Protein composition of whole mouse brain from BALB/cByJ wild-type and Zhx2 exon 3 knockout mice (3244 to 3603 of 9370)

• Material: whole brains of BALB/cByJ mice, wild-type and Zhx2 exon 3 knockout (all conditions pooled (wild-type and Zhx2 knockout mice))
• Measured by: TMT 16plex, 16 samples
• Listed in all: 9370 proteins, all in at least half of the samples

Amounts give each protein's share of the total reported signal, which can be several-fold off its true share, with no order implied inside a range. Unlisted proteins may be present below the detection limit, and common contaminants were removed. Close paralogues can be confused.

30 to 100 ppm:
Abca1 (Phospholipid-transporting ATPase ABCA1) [P41233]; Abca7 (ATP-binding cassette sub-family A member 7) [Q91V24]; Abcb10 (ATP-binding cassette sub-family B member 10, mitochondrial) [Q9JI39]; Abcf3 (ATP-binding cassette sub-family F member 3) [Q8K268]; Abhd14b (Putative protein-lysine deacylase ABHD14B) [Q8VCR7]; Abhd3 (Phospholipase ABHD3) [Q91ZH7]; Abraxas2 (BRISC complex subunit Abraxas 2) [Q3TCJ1]; Acad11 (Acyl-CoA dehydrogenase family member 11) [Q80XL6].
Acp1 (Low molecular weight phosphotyrosine protein phosphatase) [Q9D358]; Acp6 (Lysophosphatidic acid phosphatase type 6) [Q8BP40]; Adam10 (Disintegrin and metalloproteinase domain-containing protein 10) [O35598]; Agps (Alkyldihydroxyacetonephosphate synthase, peroxisomal) [Q8C0I1]; Ak2 (Adenylate kinase 2, mitochondrial) [Q9WTP6]; Akap8l (A-kinase anchor protein 8-like) [Q9R0L7]; Aldh3b1 (Aldehyde dehydrogenase family 3 member B1) [Q80VQ0]; Amot (Angiomotin) [Q8VHG2].
Ankrd63 (Ankyrin repeat domain-containing protein 63) [A2ARS0]; Anxa1 (Annexin A1) [P10107]; Anxa4 (Annexin A4) [P97429]; Ap3s1 (AP-3 complex subunit sigma-1) [Q9DCR2]; Arfgap3 (ADP-ribosylation factor GTPase-activating protein 3) [Q9D8S3]; Arglu1 (Arginine and glutamate-rich protein 1) [Q3UL36]; Armc6 (Armadillo repeat-containing protein 6) [Q8BNU0]; Ascc3 (Activating signal cointegrator 1 complex subunit 3) [E9PZJ8].
Atat1 (Alpha-tubulin N-acetyltransferase 1) [Q8K341]; Atg3 (Ubiquitin-like-conjugating enzyme ATG3) [Q9CPX6]; Atp6ap1 (V-type proton ATPase subunit S1) [Q9R1Q9]; Bcap29 (B-cell receptor-associated protein 29) [Q61334]; Bnip1 (Vesicle transport protein SEC20) [Q6QD59]; Brd4 (Bromodomain-containing protein 4) [Q9ESU6]; C2cd4c (C2 calcium-dependent domain-containing protein 4C) [Q5HZI2]; Ca14 (Carbonic anhydrase 14) [Q9WVT6].
Capn7 (Calpain-7) [Q9R1S8]; Caskin2 (Caskin-2) [Q8VHK1]; Ccdc124 (Coiled-coil domain-containing protein 124) [Q9D8X2]; Cck (Cholecystokinin) [P09240]; Cdc40 (Pre-mRNA-processing factor 17) [Q9DC48]; Cdc42ep1 (Cdc42 effector protein 1) [Q91W92]; Cdc73 (Parafibromin) [Q8JZM7]; Cdr2l (Cerebellar degeneration-related protein 2-like) [A2A6T1].
Cetn2 (Centrin-2) [Q9R1K9]; Chd8 (Chromodomain-helicase-DNA-binding protein 8) [Q09XV5]; Chmp1b1/Chmp1b2 (Charged multivesicular body protein 1B1) [Q99LU0]; Clcn3 (H(+)/Cl(-) exchange transporter 3) [P51791]; Clcn4 (H(+)/Cl(-) exchange transporter 4) [Q61418]; Clcn6 (H(+)/Cl(-) exchange transporter 6) [O35454]; Clpp (ATP-dependent Clp protease proteolytic subunit, mitochondrial) [O88696]; Cmip (C-Maf-inducing protein) [Q9D486].
Cnot3 (CCR4-NOT transcription complex subunit 3) [Q8K0V4]; Cntn3 (Contactin-3) [Q07409]; Coa7 (Cytochrome c oxidase assembly factor 7) [Q921H9]; Cobl (Protein cordon-bleu) [Q5NBX1]; Col15a1 (Collagen alpha-1(XV) chain) [O35206]; Commd3 (COMM domain-containing protein 3) [Q63829]; Coq3 (Ubiquinone biosynthesis O-methyltransferase, mitochondrial) [Q8BMS4]; Coq7 (NADPH-dependent 3-demethoxyubiquinone 3-hydroxylase, mitochondrial) [P97478].
Coro6 (Coronin-6) [Q920M5]; Cpeb2 (Cytoplasmic polyadenylation element-binding protein 2) [Q812E0]; Cpne3 (Copine-3) [Q8BT60]; Cpsf2 (Cleavage and polyadenylation specificity factor subunit 2) [O35218]; Cpt1c (Palmitoyl thioesterase CPT1C) [Q8BGD5]; Crebbp (Histone lysine acetyltransferase CREBBP) [P45481]; Crtc1 (CREB-regulated transcription coactivator 1) [Q68ED7]; Ctps2 (CTP synthase 2) [P70303].
Ctsf (Cathepsin F) [Q9R013]; Cul9 (Cullin-9) [Q80TT8]; Dapk1 (Death-associated protein kinase 1) [Q80YE7]; Ddi2 (Protein DDI1 homolog 2) [A2ADY9]; Ddx50 (ATP-dependent RNA helicase DDX50) [Q99MJ9]; Dennd1a (DENN domain-containing protein 1A) [Q8K382]; Dennd4c (DENN domain-containing protein 4C) [A6H8H2]; Depdc5 (GATOR1 complex protein DEPDC5) [P61460].
Des (Desmin) [P31001]; Dhrs7 (Dehydrogenase/reductase SDR family member 7) [Q9CXR1]; Dido1 (Death-inducer obliterator 1) [Q8C9B9]; Dkc1 (H/ACA ribonucleoprotein complex subunit DKC1) [Q9ESX5]; Dnajb2 (DnaJ homolog subfamily B member 2) [Q9QYI5]; Dnajb5 (DnaJ homolog subfamily B member 5) [O89114]; Dync1i2 (Cytoplasmic dynein 1 intermediate chain 2) [O88487]; Dysf (Dysferlin) [Q9ESD7].
Ears2 (Nondiscriminating glutamyl-tRNA synthetase EARS2, mitochondrial) [Q9CXJ1]; Elapor2 (Endosome/lysosome-associated apoptosis and autophagy regulator family member 2) [Q3UZV7]; Eml6 (Echinoderm microtubule-associated protein-like 6) [Q5SQM0]; Enpep (Glutamyl aminopeptidase) [P16406]; Erbb4 (Receptor tyrosine-protein kinase erbB-4) [Q61527]; Ethe1 (Persulfide dioxygenase ETHE1, mitochondrial) [Q9DCM0]; Faf1 (FAS-associated factor 1) [P54731]; Fah (Fumarylacetoacetase) [P35505].
Fam120b (Constitutive coactivator of peroxisome proliferator-activated receptor gamma) [Q6RI63]; Fam171a2 (Protein FAM171A2) [A2A699]; Fam171b (Protein FAM171B) [Q14CH0]; Fbxl20 (F-box/LRR-repeat protein 20) [Q9CZV8]; Fcho2 (F-BAR domain only protein 2) [Q3UQN2]; Fgf1 (Fibroblast growth factor 1) [P61148]; Fhl1 (Four and a half LIM domains protein 1) [P97447]; Fkbp1b (Peptidyl-prolyl cis-trans isomerase FKBP1B) [Q9Z2I2].
Fn1 (Fibronectin) [P11276]; Foxk1 (Forkhead box protein K1) [P42128]; Fto (Alpha-ketoglutarate-dependent dioxygenase FTO) [Q8BGW1]; Fuom (Fucose mutarotase) [Q8R2K1]; Galk1 (Galactokinase) [Q9R0N0]; Galnt16 (Polypeptide N-acetylgalactosaminyltransferase 16) [Q9JJ61]; Ganc (Neutral alpha-glucosidase C) [Q8BVW0]; Gde1 (Glycerophosphodiester phosphodiesterase 1) [Q9JL56].
Gdpd1 (Lysophospholipase D GDPD1) [Q9CRY7]; Gfus (GDP-L-fucose synthase) [P23591]; Git2 (ARF GTPase-activating protein GIT2) [Q9JLQ2]; Gng5 (Guanine nucleotide-binding protein G(I)/G(S)/G(O) subunit gamma-5) [Q80SZ7]; Gopc (Golgi-associated PDZ and coiled-coil motif-containing protein) [Q8BH60]; Gorasp2 (Golgi reassembly-stacking protein 2) [Q99JX3]; Gpr37l1 (G-protein coupled receptor 37-like 1) [Q99JG2]; Gprasp2 (G-protein coupled receptor-associated sorting protein 2) [Q8BUY8].
Gpt (Alanine aminotransferase 1) [Q8QZR5]; Gramd1b (Protein Aster-B) [Q80TI0]; Gramd4 (GRAM domain-containing protein 4) [Q8CB44]; Grik2 (Glutamate receptor ionotropic, kainate 2) [P39087]; Grk6 (G protein-coupled receptor kinase 6) [O70293]; Grsf1 (G-rich sequence factor 1) [Q8C5Q4]; Hbs1l (HBS1-like protein) [Q69ZS7]; Hdac11 (Histone deacetylase 11) [Q91WA3].
Hdac6 (Protein deacetylase HDAC6) [Q9Z2V5]; Hdgfl3 (Hepatoma-derived growth factor-related protein 3) [Q9JMG7]; Hid1 (Protein HID1) [Q8R1F6]; Hmgcs2 (Hydroxymethylglutaryl-CoA synthase, mitochondrial) [P54869]; Hopx (Homeodomain-only protein) [Q8R1H0]; Hsd11b1 (11-beta-hydroxysteroid dehydrogenase 1) [P50172]; Hsd17b8 ((3R)-3-hydroxyacyl-CoA dehydrogenase) [P50171]; Hspa13 (Heat shock 70 kDa protein 13) [Q8BM72].
Ica1l (Islet cell autoantigen 1-like protein) [Q3TY65]; Ilvbl (2-hydroxyacyl-CoA lyase 2) [Q8BU33]; Impact (Protein IMPACT) [O55091]; Inpp5b (Type II inositol 1,4,5-trisphosphate 5-phosphatase) [Q8K337]; Inppl1 (Phosphatidylinositol 3,4,5-trisphosphate 5-phosphatase 2) [Q6P549]; Insr (Insulin receptor) [P15208]; Ints1 (Integrator complex subunit 1) [Q6P4S8]; Ipo4 (Importin-4) [Q8VI75].
Isca2 (Iron-sulfur cluster assembly 2 homolog, mitochondrial) [Q9DCB8]; Isoc1 (Isochorismatase domain-containing protein 1) [Q91V64]; Itga1 (Integrin alpha-1) [Q3V3R4]; Itgam (Integrin alpha-M) [P05555]; Itgb1 (Integrin beta-1) [P09055]; Itih1 (Inter-alpha-trypsin inhibitor heavy chain H1) [Q61702]; Jmy (Junction-mediating and -regulatory protein) [Q9QXM1]; Jpt1 (Jupiter microtubule associated homolog 1) [P97825].
Kcnq2 (Potassium voltage-gated channel subfamily KQT member 2) [Q9Z351]; Kif21b (Kinesin-like protein KIF21B) [Q9QXL1]; Klhl22 (Kelch-like protein 22) [Q99JN2]; Kpna4 (Importin subunit alpha-3) [O35343]; Krt8 (Keratin, type II cytoskeletal 8) [P11679]; Kyat1 (Kynurenine--oxoglutarate transaminase 1) [Q8BTY1]; Lama4 (Laminin subunit alpha-4) [P97927]; Lemd3 (Inner nuclear membrane protein Man1) [Q9WU40].
Lipe (Hormone-sensitive lipase) [P54310]; Lman2 (Vesicular integral-membrane protein VIP36) [Q9DBH5]; Lmcd1 (LIM and cysteine-rich domains protein 1) [Q8VEE1]; Lpgat1 (Acyl-CoA:lysophosphatidylglycerol acyltransferase 1) [Q91YX5]; Lrrc57 (Leucine-rich repeat-containing protein 57) [Q9D1G5]; Lrrc59 (Leucine-rich repeat-containing protein 59) [Q922Q8]; Lsm2 (U6 snRNA-associated Sm-like protein LSm2) [O35900]; Lyrm4 (LYR motif-containing protein 4) [Q8K215].
Lztfl1 (Leucine zipper transcription factor-like protein 1) [Q9JHQ5]; Mad1l1 (Mitotic spindle assembly checkpoint protein MAD1) [Q9WTX8]; Map4k2 (Mitogen-activated protein kinase kinase kinase kinase 2) [Q61161]; Mark3 (MAP/microtubule affinity-regulating kinase 3) [Q03141]; Mesd (LRP chaperone MESD) [Q9ERE7]; Mettl26 (Methyltransferase-like 26) [Q9DCS2]; Mgrn1 (E3 ubiquitin-protein ligase MGRN1) [Q9D074]; Mgst3 (Glutathione S-transferase 3, mitochondrial) [Q9CPU4].
Mib2 (E3 ubiquitin-protein ligase MIB2) [Q8R516]; Mms19 (MMS19 nucleotide excision repair protein homolog) [Q9D071]; Mpi (Mannose-6-phosphate isomerase) [Q924M7]; Mpz (Myelin protein P0) [P27573]; Mrpl47 (Large ribosomal subunit protein uL29m) [Q8K2Y7]; Mrps23 (Small ribosomal subunit protein mS23) [Q8VE22]; Mrps35 (Small ribosomal subunit protein mS35) [Q8BJZ4]; Msh6 (DNA mismatch repair protein Msh6) [P54276].
Mtpap (Poly(A) RNA polymerase, mitochondrial) [Q9D0D3]; Myadm (Myeloid-associated differentiation marker) [O35682]; Myo1e (Unconventional myosin-Ie) [E9Q634]; Naa10 (N-alpha-acetyltransferase 10) [Q9QY36]; Nacad (NAC-alpha domain-containing protein 1) [Q5SWP3]; Nagk (N-acetyl-D-glucosamine kinase) [Q9QZ08]; Nck1 (SH2/SH3 adapter protein Nck1) [Q99M51]; Ndel1 (Nuclear distribution protein nudE-like 1) [Q9ERR1].
Ndufb5 (NADH dehydrogenase [ubiquinone] 1 beta subcomplex subunit 5, mitochondrial) [Q9CQH3]; Negr1 (Neuronal growth regulator 1) [Q80Z24]; Nexn (Nexilin) [Q7TPW1]; Nherf2 (Na(+)/H(+) exchange regulatory cofactor NHE-RF2) [Q9JHL1]; Nid2 (Nidogen-2) [O88322]; Nipbl (Nipped-B-like protein) [Q6KCD5]; Nkrf (NF-kappa-B-repressing factor) [Q8BY02]; Npl (N-acetylneuraminate lyase) [Q9DCJ9].
Nrp2 (Neuropilin-2) [O35375]; Nub1 (NEDD8 ultimate buster 1) [P54729]; Nudt21 (Cleavage and polyadenylation specificity factor subunit 5) [Q9CQF3]; Nudt9 (ADP-ribose pyrophosphatase, mitochondrial) [Q8BVU5]; Numb (Protein numb homolog) [Q9QZS3]; Nup160 (Nuclear pore complex protein Nup160) [Q9Z0W3]; Nup210 (Nuclear pore membrane glycoprotein 210) [Q9QY81]; Nup54 (Nuclear pore complex protein Nup54) [Q8BTS4].
Nup58 (Nucleoporin p58/p45) [Q8R332]; Nyap1 (Neuronal tyrosine-phosphorylated phosphoinositide-3-kinase adapter 1) [Q6PFX7]; Opa3 (Optic atrophy 3 protein homolog) [Q505D7]; Oxnad1 (Oxidoreductase NAD-binding domain-containing protein 1) [Q8VE38]; Pard3 (Partitioning defective 3 homolog) [Q99NH2]; Parp14 (Protein mono-ADP-ribosyltransferase PARP14) [Q2EMV9]; Pcsk1n (ProSAAS) [Q9QXV0]; Pcsk2 (Neuroendocrine convertase 2) [P21661].
Pcyt1a (Choline-phosphate cytidylyltransferase A) [P49586]; Pde12 (2',5'-phosphodiesterase 12) [Q3TIU4]; Pdk1 ([Pyruvate dehydrogenase (acetyl-transferring)] kinase isozyme 1, mitochondrial) [Q8BFP9]; Peak1 (Inactive tyrosine-protein kinase PEAK1) [Q69Z38]; Pex19 (Peroxisomal biogenesis factor 19) [Q8VCI5]; Pfdn1 (Prefoldin subunit 1) [Q9CWM4]; Pfdn5 (Prefoldin subunit 5) [Q9WU28]; Pfdn6 (Prefoldin subunit 6) [Q03958].
Pigt (GPI-anchor transamidase component PIGT) [Q8BXQ2]; Pik3ca (Phosphatidylinositol 4,5-bisphosphate 3-kinase catalytic subunit alpha isoform) [P42337]; Pip5k1a (Phosphatidylinositol 4-phosphate 5-kinase type-1 alpha) [P70182]; Pla2g7 (Platelet-activating factor acetylhydrolase) [Q60963]; Pld1 (Phospholipase D1) [Q9Z280]; Pld2 (Phospholipase D2) [P97813]; Plpp3 (Phospholipid phosphatase 3) [Q99JY8]; Plppr4 (Phospholipid phosphatase-related protein type 4) [Q7TME0].
Pmch (Pro-MCH) [P56942]; Pnkd (Probable thioesterase PNKD) [Q69ZP3]; Poldip2 (Polymerase delta-interacting protein 2) [Q91VA6]; Poldip3 (Polymerase delta-interacting protein 3) [Q8BG81]; Ppil4 (Peptidyl-prolyl cis-trans isomerase-like 4) [Q9CXG3]; Ppp2r2d (Serine/threonine-protein phosphatase 2A 55 kDa regulatory subunit B delta isoform) [Q925E7]; Ppp4r4 (Serine/threonine-protein phosphatase 4 regulatory subunit 4) [Q8C0Y0]; Ppp6c (Serine/threonine-protein phosphatase 6 catalytic subunit) [Q9CQR6].
Prdx4 (Peroxiredoxin-4) [O08807]; Prkaa1 (5'-AMP-activated protein kinase catalytic subunit alpha-1) [Q5EG47]; Prkaa2 (5'-AMP-activated protein kinase catalytic subunit alpha-2) [Q8BRK8]; Prkag2 (5'-AMP-activated protein kinase subunit gamma-2) [Q91WG5]; Prkar1b (cAMP-dependent protein kinase type I-beta regulatory subunit) [P12849]; Prpf38a (Pre-mRNA-splicing factor 38A) [Q4FK66]; Prpf4 (U4/U6 small nuclear ribonucleoprotein Prp4) [Q9DAW6]; Prpsap1 (Phosphoribosyl pyrophosphate synthase-associated protein 1) [Q9D0M1].
Ptn (Pleiotrophin) [P63089]; Ptprn (Receptor-type tyrosine-protein phosphatase-like N) [Q60673]; Purg (Purine-rich element-binding protein gamma) [Q8R4E6]; Pycr3 (Pyrroline-5-carboxylate reductase 3) [Q9DCC4]; Q3UE31 (Uncharacterized protein KIAA0930 homolog); Q6PIU9 (Uncharacterized protein FLJ45252 homolog); Q8BN57 (Protein C3orf33 homolog); Rab3b (Ras-related protein Rab-3B) [Q9CZT8].
Rabep2 (Rab GTPase-binding effector protein 2) [Q91WG2]; Rabggtb (Geranylgeranyl transferase type-2 subunit beta) [P53612]; Rae1 (mRNA export factor) [Q8C570]; Rai14 (Ankycorbin) [Q9EP71]; Ranbp6 (Ran-binding protein 6) [Q8BIV3]; Rassf2 (Ras association domain-containing protein 2) [Q8BMS9]; Rbbp5 (Retinoblastoma-binding protein 5) [Q8BX09]; Rbm12 (RNA-binding protein 12) [Q8R4X3].
Rbm15 (RNA-binding protein 15) [Q0VBL3]; Rbm27 (RNA-binding protein 27) [Q5SFM8]; Rbm3 (RNA-binding protein 3) [O89086]; Rer1 (Protein RER1) [Q9CQU3]; Rftn1 (Raftlin) [Q6A0D4]; Rgs12 (Regulator of G-protein signaling 12) [Q8CGE9]; Ric8a (Chaperone Ric-8A) [Q3TIR3]; Rit2 (GTP-binding protein Rit2) [P70425].
Rnf123 (E3 ubiquitin-protein ligase RNF123) [Q5XPI3]; Rps27l (Small ribosomal subunit protein eS27-like) [Q6ZWY3]; Rps5 (Small ribosomal subunit protein uS7) [P97461]; Rrp12 (RRP12-like protein) [Q6P5B0]; Rsu1 (Ras suppressor protein 1) [Q01730]; S100a13 (Protein S100-A13) [P97352]; Safb2 (Scaffold attachment factor B2) [Q80YR5]; Sat2 (Thialysine N-epsilon-acetyltransferase) [Q6P8J2].
Scaf8 (SR-related and CTD-associated factor 8) [Q6DID3]; Scly (Selenocysteine lyase) [Q9JLI6]; Scpep1 (Retinoid-inducible serine carboxypeptidase) [Q920A5]; Sec14l1 (SEC14-like protein 1) [A8Y5H7]; Serpinb1b (Leukocyte elastase inhibitor B) [Q8VHP7]; Sf1 (Splicing factor 1) [Q64213]; Sh3bgrl (Adapter Sh3bgrl) [Q9JJU8]; Sh3pxd2a (SH3 and PX domain-containing protein 2A) [O89032].
Slc14a1 (Urea transporter 1) [Q8VHL0]; Slc24a2 (Sodium/potassium/calcium exchanger 2) [Q8BUN9]; Slc25a31 (ADP/ATP translocase 4) [Q3V132]; Slc27a2 (Long-chain fatty acid transport protein 2) [O35488]; Slc39a12 (Zinc transporter ZIP12) [Q5FWH7]; Slc7a8 (Large neutral amino acids transporter small subunit 2) [Q9QXW9]; Slc9a6 (Sodium/hydrogen exchanger 6) [A1L3P4]; Smarcal1 (SWI/SNF-related matrix-associated actin-dependent regulator of chromatin subfamily A-like protein 1) [Q8BJL0].
Smarcd1 (SWI/SNF-related matrix-associated actin-dependent regulator of chromatin subfamily D member 1) [Q61466]; Smg6 (Telomerase-binding protein EST1A) [P61406]; Smpd4 (Sphingomyelin phosphodiesterase 4) [Q6ZPR5]; Snw1 (SNW domain-containing protein 1) [Q9CSN1]; Snx13 (Sorting nexin-13) [Q6PHS6]; Snx16 (Sorting nexin-16) [Q8C080]; Snx7 (Sorting nexin-7) [Q9CY18]; Specc1l (Cytospin-A) [Q2KN98].
Sphk2 (Sphingosine kinase 2) [Q9JIA7]; Spon1 (Spondin-1) [Q8VCC9]; Spred1 (Sprouty-related, EVH1 domain-containing protein 1) [Q924S8]; Srpra (Signal recognition particle receptor subunit alpha) [Q9DBG7]; Srsf3 (Serine/arginine-rich splicing factor 3) [P84104]; Srsf5 (Serine/arginine-rich splicing factor 5) [O35326]; Ssh2 (Protein phosphatase Slingshot homolog 2) [Q5SW75]; Strada (STE20-related kinase adapter protein alpha) [Q3UUJ4].
Stx6 (Syntaxin-6) [Q9JKK1]; Stxbp6 (Syntaxin-binding protein 6) [Q8R3T5]; Sun1 (SUN domain-containing protein 1) [Q9D666]; Suox (Sulfite oxidase, mitochondrial) [Q8R086]; Surf6 (Surfeit locus protein 6) [P70279]; Susd2 (Sushi domain-containing protein 2) [Q9DBX3]; Sympk (Symplekin) [Q80X82]; Syt6 (Synaptotagmin-6) [Q9R0N8].
Tbck (TBC domain-containing protein kinase-like protein) [Q8BM85]; Tfip11 (Tuftelin-interacting protein 11) [Q9ERA6]; Thnsl2 (Threonine synthase-like 2) [Q80W22]; Thoc3 (THO complex subunit 3) [Q8VE80]; Tmem132a (Transmembrane protein 132A) [Q922P8]; Tmem35a (Novel acetylcholine receptor chaperone) [Q9D328]; Tmod3 (Tropomodulin-3) [Q9JHJ0]; Tom1 (Target of Myb1 membrane trafficking protein) [O88746].
Tomm6 (Mitochondrial import receptor subunit TOM6 homolog) [Q9CQN3]; Top3b (DNA topoisomerase 3-beta-1) [Q9Z321]; Tor1aip1 (Torsin-1A-interacting protein 1) [Q921T2]; Tpd52l1 (Tumor protein D53) [O54818]; Tra2a (Transformer-2 protein homolog alpha) [Q6PFR5]; Tra2b (Transformer-2 protein homolog beta) [P62996]; Trappc4 (Trafficking protein particle complex subunit 4) [Q9ES56]; Trmt10c (tRNA methyltransferase 10 homolog C) [Q3UFY8].
Tsc22d4 (TSC22 domain family protein 4) [Q9EQN3]; Ttc5 (Tetratricopeptide repeat protein 5) [Q99LG4]; Tubgcp3 (Gamma-tubulin complex component 3) [P58854]; Tut7 (Terminal uridylyltransferase 7) [Q5BLK4]; Tyro3 (Tyrosine-protein kinase receptor TYRO3) [P55144]; Ube2l3 (Ubiquitin-conjugating enzyme E2 L3) [P68037]; Ube3b (Ubiquitin-protein ligase E3B) [Q9ES34]; Ube4a (Ubiquitin conjugation factor E4 A) [E9Q735].
Ubxn1 (UBX domain-containing protein 1) [Q922Y1]; Ubxn4 (UBX domain-containing protein 4) [Q8VCH8]; Ufm1 (Ubiquitin-fold modifier 1) [P61961]; Urm1 (Ubiquitin-related modifier 1) [Q9D2P4]; Usp10 (Ubiquitin carboxyl-terminal hydrolase 10) [P52479]; Vamp7 (Vesicle-associated membrane protein 7) [P70280]; Vipas39 (Spermatogenesis-defective protein 39 homolog) [Q8BGQ1]; Vldlr (Very low-density lipoprotein receptor) [P98156].
Vps25 (Vacuolar protein-sorting-associated protein 25) [Q9CQ80]; Vps9d1 (VPS9 domain-containing protein 1) [Q8C190]; Wasf2 (Actin-binding protein WASF2) [Q8BH43]; Washc1 (WASH complex subunit 1) [Q8VDD8]; Wdr11 (WD repeat-containing protein 11) [Q8K1X1]; Wdr19 (WD repeat-containing protein 19) [Q3UGF1]; Wdr26 (WD repeat-containing protein 26) [Q8C6G8]; Wdr91 (WD repeat-containing protein 91) [Q7TMQ7].
Wipf3 (WAS/WASL-interacting protein family member 3) [P0C7L0]; Ythdc2 (3'-5' RNA helicase YTHDC2) [B2RR83]; Zc3h18 (Zinc finger CCCH domain-containing protein 18) [Q0P678]; Zmat2 (Zinc finger matrin-type protein 2) [Q9CPW7]; Zmpste24 (CAAX prenyl protease 1 homolog) [Q80W54]; Znf385a (Zinc finger protein 385A) [Q8VD12]; Znrd2 (Protein ZNRD2) [P56873]; Zw10 (Centromere/kinetochore protein zw10 homolog) [O54692].